Title: Chlamydomonas reinhardtii CHLRE_10g459250v5 (Uncharacterized protein)

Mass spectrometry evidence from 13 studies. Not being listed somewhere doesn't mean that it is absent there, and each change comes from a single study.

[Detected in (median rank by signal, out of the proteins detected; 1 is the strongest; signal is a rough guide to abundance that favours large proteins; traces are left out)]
* cultured cells  rank 380 of 2600 (11 studies, middle half 290 to 470)

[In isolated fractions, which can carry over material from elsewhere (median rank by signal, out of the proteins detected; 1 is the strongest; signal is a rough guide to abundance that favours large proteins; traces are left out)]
* cultured cells, thylakoids  rank 470 of 2200 (1 study)
* cultured cells, membranes  rank 460 of 1800 (1 study)

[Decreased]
* very low CO2 (24 h) vs high CO2, in wild type, in Chlamydomonas reinhardtii CC-4349 cells grown photoautotrophically: 1.6x (n=6)